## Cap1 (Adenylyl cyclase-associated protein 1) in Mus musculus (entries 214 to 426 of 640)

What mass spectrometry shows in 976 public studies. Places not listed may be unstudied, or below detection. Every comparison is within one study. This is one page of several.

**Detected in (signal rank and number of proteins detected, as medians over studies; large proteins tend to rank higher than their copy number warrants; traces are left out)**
* colon tuft cells	rank 160 of 830 (1 study)
* somites	rank 470 of 7500 (1 study)
* saliva	rank 280 of 2700 (1 study)
* small cell lung cancer cells	rank 410 of 5700 (1 study)
* primary myoblasts	rank 390 of 5000 (2 studies, 360 to 410)
* reticulocytes	rank 240 of 2000 (1 study)
* nucleus accumbens	rank 230 of 1700 (4 studies, 120 to 420)
* bone marrow myeloid cells	rank 96 of 300 (1 study)
* colon epithelium (Mus musculus with Citrobacter rodentium)	rank 440 of 6300 (1 study)
* hepatoma cells	rank 520 of 8600 (1 study)
* thalamus	rank 400 of 5200 (2 studies, 270 to 530)
* CGR8 cells	rank 430 of 6000 (1 study)
* back skin	rank 340 of 3600 (1 study)
* ovary	rank 470 of 6900 (2 studies, 270 to 670)
* ileum (Mus musculus with Schistosoma mansoni)	rank 190 of 1100 (1 study)
* 3T3-L1 adipocytes	rank 310 of 3000 (1 study)
* paw skin	rank 480 of 6900 (2 studies, 400 to 560)
* submandibular gland	rank 360 of 3900 (1 study)
* skin	rank 300 of 2600 (4 studies, 190 to 600)
* intestinal epithelial cells	rank 520 of 7300 (1 study)
* kidney medullary cells	rank 400 of 4200 (1 study)
* dendritic cells	rank 140 of 560 (1 study)
* cortical neurons	rank 430 of 4900 (9 studies, middle half 340 to 560)
* Th2 cells	rank 530 of 7200 (2 studies, 120 to 940)
* right atrium	rank 470 of 5500 (2 studies, 360 to 580)
* bone marrow inflammatory monocytes	rank 520 of 6700 (1 study)
* ventral mesencephalon	rank 240 of 1500 (1 study)
* diaphragm	rank 500 of 6100 (1 study)
* colon (Mus musculus with Citrobacter rodentium)	rank 440 of 4700 (1 study)
* Th17 cells	rank 440 of 4600 (2 studies, 150 to 720)
* blastocyst	rank 420 of 4200 (5 studies, 110 to 1500)
* hippocampal neurons	rank 560 of 7300 (2 studies, 550 to 560)
* forebrain	rank 450 of 4700 (2 studies, 160 to 740)
* cardiac outflow tract	rank 520 of 6200 (1 study)
* neocortex	rank 480 of 5100 (1 study)
* tear fluid	rank 240 of 1300 (2 studies, 150 to 330)
* full-grown oocytes	rank 380 of 3200 (2 studies, 280 to 490)
* fetal liver HSPCs	rank 420 of 3800 (1 study)
* cornea	rank 220 of 1000 (2 studies, 210 to 230)
* suprachiasmatic nucleus	rank 270 of 1500 (1 study)
* embryonic cerebral cortex	rank 560 of 6200 (2 studies, 250 to 860)
* RIL-175 cells	rank 310 of 1900 (1 study)
* hematopoietic progenitor cells	rank 580 of 6600 (1 study)
* neural stem cells	rank 430 of 3600 (4 studies, 360 to 1200)
* C2C12 myotubes	rank 440 of 3700 (4 studies, 230 to 1700)
* medial forebrain bundle	rank 280 of 1500 (1 study)
* adipose tissue	rank 580 of 6500 (1 study)
* spinal cord	rank 420 of 3300 (6 studies, 360 to 560)
* gastruloids	rank 530 of 5000 (1 study)
* neural retina	rank 600 of 6200 (2 studies, 420 to 780)
* pancreatic cancer cells	rank 640 of 7100 (1 study)
* cornea (Mus musculus with Homo sapiens)	rank 220 of 830 (1 study)
* visceral adipose tissue	rank 610 of 6300 (2 studies, 300 to 920)
* muscle stem cells	rank 600 of 5900 (2 studies, 530 to 660)
* lens fiber cells	rank 370 of 2300 (1 study)
* cortical projection neurons	rank 300 of 1400 (1 study)
* embryonic stem cells	rank 550 of 4900 (26 studies, middle half 410 to 760)
* Pfa1 embryonic fibroblasts	rank 350 of 1900 (1 study)
* LSK hematopoietic stem and progenitor cells	rank 310 of 1500 (1 study)
* subcutaneous white adipose tissue	rank 630 of 6100 (3 studies, 410 to 740)
* kidney	rank 570 of 4800 (28 studies, middle half 400 to 750)
* colon enterocytes	rank 320 of 1500 (1 study)
* MIN6 cells	rank 620 of 5600 (2 studies, 230 to 1000)
* tendon	rank 450 of 3000 (2 studies, 320 to 590)
* Paneth cells	rank 570 of 4600 (1 study)
* Paneth cells (Mus musculus with Salmonella enterica)	rank 570 of 4600 (1 study)
* NSC-34 cells	rank 680 of 6300 (1 study)
* kidney (Mus musculus with Mouse kidney parvovirus)	rank 390 of 2100 (1 study)
* pancreatic epithelial cells	rank 630 of 5400 (1 study)
* lung endothelial cells	rank 260 of 900 (1 study)
* cerebellum	rank 510 of 3500 (12 studies, middle half 430 to 880)
* small intestine epithelium	rank 570 of 4200 (2 studies, 400 to 730)
* gonadal adipose tissue	rank 700 of 6400 (1 study)
* seminal vesicle	rank 210 of 560 (1 study)
* hypothalamus	rank 530 of 3600 (8 studies, middle half 340 to 1200)
* colon absorptive progenitor cells	rank 360 of 1600 (1 study)
* germinal vesicle oocytes	rank 540 of 3800 (2 studies, 490 to 600)
* subcutaneous adipose tissue	rank 700 of 6200 (2 studies, 450 to 950)
* lacrimal gland	rank 340 of 1500 (1 study)
* brainstem	rank 650 of 5000 (2 studies, 390 to 900)
* colon secretory progenitor cells	rank 310 of 1100 (1 study)
* glomerulus	rank 600 of 4200 (5 studies, 200 to 900)
* feces (microbial community with Mus musculus)	rank 260 of 750 (1 study)
* left atrium	rank 680 of 5300 (2 studies, 480 to 890)
* mIMCD-3 cells	rank 670 of 5100 (2 studies, 520 to 820)
* retina	rank 520 of 3100 (15 studies, middle half 450 to 710)
* oral lavage	rank 140 of 200 (1 study)
* kidney tubules	rank 780 of 6100 (2 studies, 620 to 930)
* pancreas	rank 700 of 4800 (4 studies, 340 to 920)
* colon crypt stem cells	rank 400 of 1600 (1 study)
* pluripotent stem cells	rank 850 of 7000 (1 study)
* 8-cell embryo	rank 460 of 1900 (4 studies, 390 to 1500)
* back skin dermis	rank 460 of 1900 (1 study)
* 1-cell embryo	rank 480 of 2000 (2 studies, 460 to 490)
* prostate	rank 590 of 3100 (2 studies, 580 to 610)
* carotid artery	rank 190 of 300 (1 study)
* liver	rank 720 of 4500 (97 studies, middle half 550 to 980)
* hippocampal graft (Homo sapiens with Mus musculus)	rank 950 of 7600 (1 study)
* ear dermis	rank 480 of 2000 (1 study)
* KP-1 cells	rank 660 of 3600 (1 study)
* Purkinje cells	rank 560 of 2600 (1 study)
* brain interstitial fluid	rank 250 of 510 (1 study)
* 2-cell embryo	rank 470 of 1800 (2 studies, 470 to 480)
* embryonic heart ventricle	rank 250 of 500 (1 study)
* skeletal muscle endothelial cells	rank 320 of 810 (1 study)
* inhibitory forebrain neurons	rank 700 of 3800 (1 study)
* intestinal smooth muscle	rank 360 of 960 (1 study)
* 4-cell embryo	rank 480 of 1700 (4 studies, 380 to 1400)
* neuroblastoma tumor	rank 1100 of 8200 (2 studies, 910 to 1200)
* urine	rank 420 of 1300 (2 studies, 200 to 640)
* heart left ventricle	rank 630 of 2900 (7 studies, 500 to 1100)
* Y1 cells	rank 700 of 3400 (1 study)
* kidney cortex	rank 500 of 1700 (2 studies, 470 to 530)
* MII oocytes	rank 860 of 5200 (3 studies, 450 to 1600)
* sperm	rank 780 of 4200 (3 studies, 500 to 1100)
* tail tendon	rank 590 of 2300 (1 study)
* MC3T3 cells	rank 270 of 480 (1 study)
* cecal submucosal edema	rank 570 of 2100 (1 study)
* brown adipose tissue	rank 770 of 3800 (12 studies, middle half 640 to 1200)
* intestinal crypts	rank 780 of 3800 (2 studies, 720 to 840)
* MEF cells	rank 920 of 5100 (1 study)
* muscle-tendon junction	rank 760 of 3400 (1 study)
* J774A.1 cells (Mus musculus with Mycobacterium smegmatis)	rank 270 of 430 (1 study)
* heart endothelial cells	rank 370 of 820 (1 study)
* flexor digitorum brevis muscle	rank 530 of 1700 (1 study)
* trachea	rank 470 of 1300 (1 study)
* metaphase II oocytes	rank 530 of 1600 (1 study)
* forebrain excitatory neurons	rank 930 of 4700 (1 study)
* heart	rank 840 of 3700 (34 studies, middle half 640 to 1100)
* right ventricle	rank 980 of 4800 (4 studies, 560 to 1900)
* muscle	rank 850 of 3500 (1 study)
* periodontal ligament	rank 320 of 500 (1 study)
* embryo	rank 1100 of 5400 (2 studies, 320 to 2000)
* cecal contents (microbial community with Mus musculus)	rank 660 of 1800 (1 study)
* late 2-cell embryo	rank 1200 of 5200 (2 studies, 830 to 1500)
* morula	rank 810 of 2400 (4 studies, 430 to 1500)
* late 1-cell embryo	rank 1200 of 5200 (2 studies, 810 to 1600)
* blood serum	rank 490 of 790 (2 studies, 270 to 710)
* oocytes	rank 790 of 2000 (7 studies, 350 to 1200)
* cardiomyocytes	rank 1100 of 3900 (2 studies, 820 to 1400)
* skeletal muscle	rank 1100 of 3700 (12 studies, middle half 850 to 1500)
* Renca cells	rank 560 of 920 (1 study)
* left ventricle	rank 1300 of 4700 (6 studies, 480 to 1900)
* ascites	rank 740 of 1500 (2 studies, 730 to 740)
* renal proximal tubule cells	rank 880 of 2000 (1 study)
* cerebral microvessels	rank 950 of 2300 (1 study)
* intestinal villus	rank 640 of 1000 (1 study)
* hepatocytes	rank 1300 of 3900 (5 studies, 350 to 2700)
* heart infarct border zone	rank 1100 of 2900 (1 study)
* tibialis anterior muscle	rank 930 of 1900 (3 studies, 540 to 1900)
* extensor digitorum longus muscle	rank 1300 of 3400 (2 studies, 820 to 1800)
* Neuro-2a cells	rank 1700 of 5200 (2 studies, 1400 to 1900)
* primary hepatocytes	rank 1600 of 4900 (2 studies, 1100 to 2200)
* soleus muscle	rank 1600 of 4200 (7 studies, 770 to 1900)
* blood plasma	rank 930 of 1400 (3 studies, 420 to 960)
* quadriceps muscle	rank 1400 of 3100 (3 studies, 1200 to 2200)
* mammary xenograft tumor (Homo sapiens with Mus musculus)	rank 2300 of 8100 (1 study)
* type II pneumocytes	rank 1100 of 1600 (1 study)
* cerebrospinal fluid	rank 1200 of 1900 (4 studies, 460 to 1400)
* gastrocnemius muscle	rank 1600 of 3100 (6 studies, 960 to 2300)

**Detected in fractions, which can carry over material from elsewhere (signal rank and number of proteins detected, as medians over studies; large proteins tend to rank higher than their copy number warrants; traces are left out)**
* MH-S cells, extracellular vesicles	rank 2 of 4300 (1 study)
* RAW264.7 cells, exosomes	rank 6 of 790 (1 study)
* embryonic fibroblasts, cytoplasm	rank 34 of 2000 (1 study)
* bone marrow-derived macrophages, culture medium	rank 27 of 1200 (1 study)
* bone marrow, cytoplasm	rank 88 of 7300 (1 study)
* bone marrow neutrophils, neutrophil extracellular traps	rank 82 of 4600 (1 study)
* hippocampus, cytosol	rank 120 of 7800 (1 study)
* lung, nuclear extract	rank 120 of 7400 (1 study)
* cerebral cortex, cytosol	rank 130 of 8200 (1 study)
* T-cell blasts, T-cell immunological synaptosomes	rank 85 of 3300 (1 study)
* bone marrow neutrophils, neutrophil extracellular traps (Mus musculus with SFTS virus)	rank 100 of 4200 (1 study)
* astrocytes, culture medium	rank 99 of 3400 (1 study)
* MIN6 cells, culture medium	rank 58 of 1100 (1 study)
* T cells, extracellular vesicles	rank 45 of 620 (1 study)
* gonadal white adipocytes, culture medium	rank 150 of 6900 (1 study)
* bone marrow c-Kit+ cells, culture medium	rank 62 of 1000 (1 study)
* embryonic fibroblasts, membranes	rank 120 of 3700 (1 study)
* mouse embryonic fibroblasts, extracellular vesicles	rank 39 of 380 (1 study)
* 9091 pancreatic cancer cells, culture medium	rank 110 of 2700 (1 study)
* cortical neuron neurites, neurites	rank 140 of 4500 (1 study)
* RAW264.7 cells, culture medium	rank 56 of 680 (1 study)
* mast cell intracellular traps, secretome	rank 54 of 440 (1 study)
* hippocampus, senile plaques	rank 41 of 250 (1 study)
* hippocampus, plaque penumbra 2	rank 54 of 440 (1 study)
* brain, synaptoneurosomes	rank 170 of 4300 (1 study)
* mast cells, secretome	rank 49 of 340 (1 study)
* J774 macrophages, light membranes	rank 160 of 3100 (1 study)
* brain microvessels, microvascular fragments	rank 270 of 9100 (1 study)
* cerebral cortex, synaptosomes	rank 260 of 8100 (1 study)
* T-cell blasts, exosomes	rank 160 of 3100 (1 study)
* bone marrow-derived dendritic cells, phagosomes	rank 140 of 2300 (1 study)
* small intestine, extracellular vesicles	rank 90 of 900 (1 study)
* dermal microvascular endothelial cells, extracellular vesicles	rank 170 of 3300 (1 study)
* 4T1 cells, extracellular vesicles	rank 100 of 1100 (1 study)
* SCLC cells, extracellular vesicles	rank 140 of 2300 (1 study)
* Melan-A cells, extracellular vesicles	rank 90 of 830 (1 study)
* hippocampus, plaque penumbra 1	rank 59 of 360 (1 study)
* spleen, integral membranes	rank 150 of 2200 (1 study)
* striatum synaptosomes, synaptosomes	rank 160 of 2500 (1 study)
* brain endothelial cells, culture medium	rank 140 of 2000 (1 study)
* testis, 80S ribosomes	rank 120 of 1400 (1 study)
* bone marrow-derived macrophages, extracellular vesicles	rank 96 of 830 (1 study)
* C2C12 cells, cytoplasm	rank 280 of 6900 (1 study)
* iKras PDAC cells, OOPS organic phase	rank 180 of 2600 (1 study)
* pancreatic cancer cell lines, culture medium	rank 88 of 650 (1 study)
* lung, integral membranes	rank 160 of 2200 (1 study)
* pancreatic cancer cells, culture medium	rank 190 of 2800 (1 study)
* MIN6 cells, extracellular vesicles	rank 120 of 1100 (1 study)
* liver, post-nuclear supernatant	rank 220 of 3800 (1 study)
* hippocampus, soluble fraction	rank 140 of 1500 (1 study)
* blood plasma, extracellular vesicles	rank 120 of 1100 (2 studies, 100 to 140)
* RAW264.7 cells, phagosomes	rank 190 of 2800 (1 study)
* hippocampus, FACS-sorted mossy fiber synaptosomes	rank 180 of 2400 (1 study)